**Sus scrofa LOC100621820 Peptidase S1 domain-containing protein**

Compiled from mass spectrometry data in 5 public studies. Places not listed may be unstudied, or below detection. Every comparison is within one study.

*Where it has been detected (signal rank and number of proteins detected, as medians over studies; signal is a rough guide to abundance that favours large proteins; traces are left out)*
  feces (microbial community with Sus scrofa domesticus): rank 12 of 160 (1 study)
  proximal colon: rank 69 of 3500 (1 study)
  cecum: rank 78 of 3500 (1 study)
  ileal contents: rank 52 of 270 (1 study)
  distal colon: rank 230 of 3200 (1 study)
  anterior pituitary cells: rank 1700 of 6400 (1 study)
  granulosa cells: rank 1700 of 3100 (1 study)

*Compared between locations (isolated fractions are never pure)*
  jejunum vs proximal colon [gastrointestinal mucus of adult pig]: 2.8× lower (n=3)